# Proteome of untreated human apheresis platelets in platelet additive solution (1 to 259 of 1554)

Platelets from apheresis concentrates given by blood donors were split. One half was briefly exposed to ice-cold citric acid, which strips HLA class I molecules from the cell surface. These are the untreated halves, which went through the same centrifugation and washing steps without acid. Before lysis and digestion they were resuspended in platelet additive solution instead of plasma, to limit plasma proteins in the sample.

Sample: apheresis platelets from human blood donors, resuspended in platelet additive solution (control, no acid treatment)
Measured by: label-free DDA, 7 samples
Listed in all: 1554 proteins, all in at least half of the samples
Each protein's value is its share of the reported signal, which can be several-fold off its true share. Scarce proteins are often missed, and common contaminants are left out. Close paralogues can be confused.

FLNA (Filamin-A): 8.3%; ACTB (Actin, cytoplasmic 1): 7.9%; TLN1 (Talin-1): 7.3%; MYH9 (Myosin-9): 4.2%; ITGA2B (Integrin alpha-IIb): 3.1%; PPBP (Platelet basic protein): 2.7%; THBS1 (Thrombospondin-1): 2.7%; ACTN1 (Alpha-actinin-1): 2.1%; FGB (Fibrinogen beta chain): 1.7%; TPM4 (Tropomyosin alpha-4 chain): 1.6%; TUBA4A (Tubulin alpha-4A chain): 1.5%; VCL (Vinculin): 1.5%; FGA (Fibrinogen alpha chain): 1.3%; TUBB1 (Tubulin beta-1 chain): 1.2%; FGG (Fibrinogen gamma chain): 1.1%; GSN (Gelsolin): 1.1%; ITGB3 (Integrin beta-3): 1.1%; PF4V1 (Platelet factor 4 variant): 1%; PF4 (Platelet factor 4): 0.91%; FERMT3 (Fermitin family homolog 3): 0.89%; F13A1 (Coagulation factor XIII A chain): 0.87%; ZYX (Zyxin): 0.82%; GAPDH (Glyceraldehyde-3-phosphate dehydrogenase): 0.82%.
TAGLN2 (Transgelin-2): 0.79%; ACTC1/ACTA1/ACTA2/… (Actin, alpha cardiac muscle 1): 0.76%; MYL6 (Myosin light polypeptide 6): 0.69%; TUBB4B (Tubulin beta-4B chain): 0.68%; PFN1 (Profilin-1): 0.66%; RAP1B/RAP1BL (Ras-related protein Rap-1b): 0.66%; MMRN1 (Multimerin-1): 0.63%; PKM (Pyruvate kinase PKM): 0.62%; PDLIM1 (PDZ and LIM domain protein 1): 0.6%; YWHAZ (14-3-3 protein zeta/delta): 0.6%; TMSB4X (Thymosin beta-4): 0.58%; PLEK (Pleckstrin): 0.49%; CFL1 (Cofilin-1): 0.46%; CAVIN2 (Caveolae-associated protein 2): 0.44%; PPIA (Peptidyl-prolyl cis-trans isomerase A): 0.39%; LTBP1 (Latent-transforming growth factor beta-binding protein 1): 0.39%; ENO1 (Alpha-enolase): 0.38%; HSPA8 (Heat shock cognate 71 kDa protein): 0.37%; HSPA5 (Endoplasmic reticulum chaperone BiP): 0.37%; PARVB (Beta-parvin): 0.36%; VWF (von Willebrand factor): 0.35%; MYL12A/MYL12B (Myosin regulatory light chain 12A): 0.34%; RSU1 (Ras suppressor protein 1): 0.31%.
PDIA3 (Protein disulfide-isomerase A3): 0.31%; GP1BA (Platelet glycoprotein Ib alpha chain): 0.31%; WDR1 (WD repeat-containing protein 1): 0.3%; HSPB1 (Heat shock protein beta-1): 0.27%; PRDX6 (Peroxiredoxin-6): 0.27%; TUBA1C (Tubulin alpha-1C chain): 0.25%; TUBB (Tubulin beta chain): 0.25%; CAP1 (Adenylyl cyclase-associated protein 1): 0.25%; TPM3 (Tropomyosin alpha-3 chain): 0.24%; IGKC (Immunoglobulin kappa constant): 0.24%; CALM3/CALM2/CALM1 (Calmodulin-3): 0.23%; GP5 (Platelet glycoprotein V): 0.23%; PGK1 (Phosphoglycerate kinase 1): 0.23%; TF (Serotransferrin): 0.22%; APOA1 (Apolipoprotein A-I): 0.22%; CALD1 (Caldesmon): 0.22%; ALDOA (Fructose-bisphosphate aldolase A): 0.2%; STOM (Stomatin): 0.19%; TPI1 (Triosephosphate isomerase): 0.19%; ATP5F1B (ATP synthase F(1) complex subunit beta, mitochondrial): 0.17%; HSP90B1 (Endoplasmin): 0.17%; SERPINA1 (Alpha-1-antitrypsin): 0.17%; EHD3 (EH domain-containing protein 3): 0.17%.
SPARC (SPARC): 0.17%; CLTC (Clathrin heavy chain 1): 0.17%; ILK (Scaffold protein ILK): 0.17%; CLIC1 (Chloride intracellular channel protein 1): 0.16%; FN1 (Fibronectin): 0.16%; VCP (Transitional endoplasmic reticulum ATPase): 0.16%; SNCA (Alpha-synuclein): 0.16%; CALR (Calreticulin): 0.15%; CAPN1 (Calpain-1 catalytic subunit): 0.15%; BIN2 (Bridging integrator 2): 0.15%; IDH2 (Isocitrate dehydrogenase [NADP], mitochondrial): 0.15%; CORO1C (Coronin-1C): 0.14%; VASP (Vasodilator-stimulated phosphoprotein): 0.14%; ATP5F1A (ATP synthase F(1) complex subunit alpha, mitochondrial): 0.14%; SERPINB1 (Leukocyte elastase inhibitor): 0.14%; ITGA6 (Integrin alpha-6): 0.14%; SOD1 (Superoxide dismutase [Cu-Zn]): 0.14%; ACTN4 (Alpha-actinin-4): 0.14%; ITGB1 (Integrin beta-1): 0.14%; GSTP1 (Glutathione S-transferase P): 0.14%; HSP90AA1 (Heat shock protein HSP 90-alpha): 0.13%; CTTN (Src substrate cortactin): 0.13%; MSN (Moesin): 0.13%.
C3 (Complement C3): 0.13%; SH3BGRL3 (SH3 domain-binding glutamic acid-rich-like protein 3): 0.13%; F5 (Coagulation factor V): 0.13%; GANAB (Neutral alpha-glucosidase AB): 0.12%; IGLC3/IGLC2/IGLC6 (Immunoglobulin lambda constant 3): 0.12%; DNM1L (Dynamin-1-like protein): 0.12%; A2M (Alpha-2-macroglobulin): 0.12%; P4HB (Protein disulfide-isomerase): 0.11%; PDIA6 (Protein disulfide-isomerase A6): 0.11%; NAP1L1 (Nucleosome assembly protein 1-like 1): 0.11%; LDHA (L-lactate dehydrogenase A chain): 0.11%; CNN2 (Calponin-2): 0.1%; CLU (Clusterin): 0.1%; SELP (P-selectin): 0.1%; TPM1 (Tropomyosin alpha-1 chain): 0.099%; CANX (Calnexin): 0.099%; LDHB (L-lactate dehydrogenase B chain): 0.098%; CSRP1 (Cysteine and glycine-rich protein 1): 0.098%; HP (Haptoglobin): 0.098%; IGHA1 (Immunoglobulin heavy constant alpha 1): 0.098%; CA2 (Carbonic anhydrase 2): 0.094%; ATP2A3 (Sarcoplasmic/endoplasmic reticulum calcium ATPase 3): 0.093%; NID1 (Nidogen-1): 0.092%.
ACTR3 (Actin-related protein 3): 0.091%; UNC13D (Protein unc-13 homolog D): 0.09%; HSPA1B/HSPA1A (Heat shock 70 kDa protein 1B): 0.09%; CAT (Catalase): 0.09%; MYL9 (Myosin regulatory light polypeptide 9): 0.09%; SOD2 (Superoxide dismutase [Mn], mitochondrial): 0.089%; GP1BB (Platelet glycoprotein Ib beta chain): 0.089%; CORO1A (Coronin-1A): 0.088%; MAPRE2 (Microtubule-associated protein RP/EB family member 2): 0.086%; EMILIN1 (EMILIN-1): 0.085%; PLEC (Plectin): 0.084%; GDI2 (Rab GDP dissociation inhibitor beta): 0.084%; IQGAP2 (Ras GTPase-activating-like protein IQGAP2): 0.083%; RAB27B (Ras-related protein Rab-27B): 0.081%; TREML1 (Trem-like transcript 1 protein): 0.081%; RTN4 (Reticulon-4): 0.078%; PECAM1 (Platelet endothelial cell adhesion molecule): 0.077%; HLA-A (HLA class I histocompatibility antigen, A alpha chain): 0.075%; STXBP2 (Syntaxin-binding protein 2): 0.075%; CD36 (Platelet glycoprotein 4): 0.073%; ARHGDIB (Rho GDP-dissociation inhibitor 2): 0.071%; CAPZA2 (F-actin-capping protein subunit alpha-2): 0.071%; PNP (Purine nucleoside phosphorylase): 0.07%.
SRC (Proto-oncogene tyrosine-protein kinase Src): 0.07%; MAPRE1 (Microtubule-associated protein RP/EB family member 1): 0.07%; MTPN (Myotrophin): 0.069%; INF2 (Inverted formin-2): 0.066%; UBA1 (Ubiquitin-like modifier-activating enzyme 1): 0.064%; FYB1 (FYN-binding protein 1): 0.064%; PPIB (Peptidyl-prolyl cis-trans isomerase B): 0.064%; SLC2A3/SLC2A14 (Solute carrier family 2, facilitated glucose transporter member 3): 0.063%; DBN1 (Drebrin): 0.062%; CYB5R3 (NADH-cytochrome b5 reductase 3): 0.062%; IGHM (Immunoglobulin heavy constant mu): 0.061%; LGALSL (Galectin-related protein): 0.061%; PYGB (Glycogen phosphorylase, brain form): 0.06%; MDH2 (Malate dehydrogenase, mitochondrial): 0.06%; IGHG2 (Immunoglobulin heavy constant gamma 2): 0.059%; ENDOD1 (Endonuclease domain-containing 1 protein): 0.059%; RAB1B/RAB1C (Ras-related protein Rab-1B): 0.059%; PDLIM7 (PDZ and LIM domain protein 7): 0.058%; GPX1 (Glutathione peroxidase 1): 0.058%; HSPD1 (60 kDa heat shock protein, mitochondrial): 0.058%; TMOD3 (Tropomodulin-3): 0.057%; ARPC1B (Actin-related protein 2/3 complex subunit 1B): 0.057%; ORM1 (Alpha-1-acid glycoprotein 1): 0.055%.
HK1 (Hexokinase-1): 0.054%; TBXAS1 (Thromboxane-A synthase): 0.053%; CAPNS1 (Calpain small subunit 1): 0.053%; GPI (Glucose-6-phosphate isomerase): 0.052%; GSTO1 (Glutathione S-transferase omega-1): 0.052%; ARPC4 (Actin-related protein 2/3 complex subunit 4): 0.051%; NME2/NME2P1 (Nucleoside diphosphate kinase B): 0.051%; PTPRJ (Receptor-type tyrosine-protein phosphatase eta): 0.05%; B2M (Beta-2-microglobulin): 0.05%; EHD1 (EH domain-containing protein 1): 0.049%; ACTR2 (Actin-related protein 2): 0.049%; GP9 (Platelet glycoprotein IX): 0.049%; SH3BGRL2 (SH3 domain-binding glutamic acid-rich-like protein 2): 0.049%; DBNL (Drebrin-like protein): 0.048%; RAB14 (Ras-related protein Rab-14): 0.048%; SNAP23 (Synaptosomal-associated protein 23): 0.047%; PRDX5 (Peroxiredoxin-5, mitochondrial): 0.047%; ARPC5 (Actin-related protein 2/3 complex subunit 5): 0.047%; ANXA5 (Annexin A5): 0.047%; CASS4 (Cas scaffolding protein family member 4): 0.047%; SLC25A5 (ADP/ATP translocase 2): 0.047%; STIM1 (Stromal interaction molecule 1): 0.047%; ARF1 (ADP-ribosylation factor 1): 0.046%.
PTGS1 (Prostaglandin G/H synthase 1): 0.045%; DMTN (Dematin): 0.045%; FHOD1 (FH1/FH2 domain-containing protein 1): 0.045%; RAB7A (Ras-related protein Rab-7a): 0.045%; ROCK2 (Rho-associated protein kinase 2): 0.045%; SYTL4 (Synaptotagmin-like protein 4): 0.045%; ALOX12 (Polyunsaturated fatty acid lipoxygenase ALOX12): 0.045%; ITGA2 (Integrin alpha-2): 0.045%; MYH14 (Myosin-14): 0.044%; PTPN6 (Tyrosine-protein phosphatase non-receptor type 6): 0.043%; S100A4 (Protein S100-A4): 0.043%; GPD2 (Glycerol-3-phosphate dehydrogenase, mitochondrial): 0.043%; GNAI2 (Guanine nucleotide-binding protein G(i) subunit alpha-2): 0.043%; CAPZA1 (F-actin-capping protein subunit alpha-1): 0.043%; DIAPH1 (Protein diaphanous homolog 1): 0.042%; CAPZB (F-actin-capping protein subunit beta): 0.042%; LASP1 (LIM and SH3 domain protein 1): 0.041%; TGFB1I1 (Transforming growth factor beta-1-induced transcript 1 protein): 0.041%; GNAQ (Guanine nucleotide-binding protein G(q) subunit alpha): 0.041%; TUBA8 (Tubulin alpha-8 chain): 0.04%; NEXN (Nexilin): 0.04%; CYFIP1 (Cytoplasmic FMR1-interacting protein 1): 0.04%; ARPC2 (Actin-related protein 2/3 complex subunit 2): 0.04%.
SH3BGRL (Adapter SH3BGRL): 0.04%; TWF2 (Twinfilin-2): 0.04%; KPNB1 (Importin subunit beta-1): 0.039%; PROS1 (Vitamin K-dependent protein S): 0.039%; TYMP (Thymidine phosphorylase): 0.039%; PGD (6-phosphogluconate dehydrogenase, decarboxylating): 0.038%; APP (Amyloid-beta precursor protein): 0.038%; MPIG6B (Megakaryocyte and platelet inhibitory receptor G6b): 0.038%; LIMS1 (LIM and senescent cell antigen-like-containing domain protein 1): 0.037%; RAB11B (Ras-related protein Rab-11B): 0.037%; PDLIM5 (PDZ and LIM domain protein 5): 0.037%; ARPC3 (Actin-related protein 2/3 complex subunit 3): 0.037%; ACTR1A (Alpha-centractin): 0.037%; ARHGDIA (Rho GDP-dissociation inhibitor 1): 0.037%; HPX (Hemopexin): 0.037%; FKBP1A (Peptidyl-prolyl cis-trans isomerase FKBP1A): 0.036%; PRDX4 (Peroxiredoxin-4): 0.036%; CS (Citrate synthase, mitochondrial): 0.036%; RAB10 (Ras-related protein Rab-10): 0.036%; PDE5A (cGMP-specific 3',5'-cyclic phosphodiesterase): 0.036%; ARHGAP1 (Rho GTPase-activating protein 1): 0.035%; DCTN2 (Dynactin subunit 2): 0.035%; PRKAR1A (cAMP-dependent protein kinase type I-alpha regulatory subunit): 0.035%.
CRKL (Crk-like protein): 0.035%; ESAM (Endothelial cell-selective adhesion molecule): 0.035%; ARL6IP5 (PRA1 family protein 3): 0.035%; PARK7 (Parkinson disease protein 7): 0.035%; CD9 (CD9 antigen): 0.034%; SEPTIN7 (Septin-7): 0.034%; IGHG3 (Immunoglobulin heavy constant gamma 3): 0.034%; PRDX1 (Peroxiredoxin-1): 0.034%; LRBA (Lipopolysaccharide-responsive and beige-like anchor protein): 0.034%; ARHGAP6 (Rho GTPase-activating protein 6): 0.034%; YWHAH (14-3-3 protein eta): 0.034%; ESYT1 (Extended synaptotagmin-1): 0.034%; TKT (Transketolase): 0.034%; PIP4K2A (Phosphatidylinositol 5-phosphate 4-kinase type-2 alpha): 0.034%; ARHGAP18 (Rho GTPase-activating protein 18): 0.033%; PFKP (ATP-dependent 6-phosphofructokinase, platelet type): 0.033%; SPTBN1 (Spectrin beta chain, non-erythrocytic 1): 0.033%; UGGT1 (UDP-glucose:glycoprotein glucosyltransferase 1): 0.033%; ABRACL (Costars family protein ABRACL): 0.033%; HSD17B4 (Peroxisomal multifunctional enzyme type 2): 0.033%; EIF5A/EIF5AL1 (Eukaryotic translation initiation factor 5A-1): 0.033%; YWHAE (14-3-3 protein epsilon): 0.033%; HSPE1 (10 kDa heat shock protein, mitochondrial): 0.033%.
COTL1 (Coactosin-like protein): 0.032%; G6PD (Glucose-6-phosphate 1-dehydrogenase): 0.032%; PDIA4 (Protein disulfide-isomerase A4): 0.032%; NPEPPS (Puromycin-sensitive aminopeptidase): 0.032%; RAC1 (Ras-related C3 botulinum toxin substrate 1): 0.031%; GP6 (Platelet glycoprotein VI): 0.031%.

The most abundant proteins are the actin cytoskeleton and its membrane linkers (filamin-A, actin, talin-1, myosin-9, vinculin), the fibrinogen receptor integrin αIIb/β3, and alpha-granule cargo such as platelet basic protein, platelet factor 4, thrombospondin-1 and multimerin-1. Platelets take up fibrinogen into their granules, but some of it may also come from residual plasma despite the washing.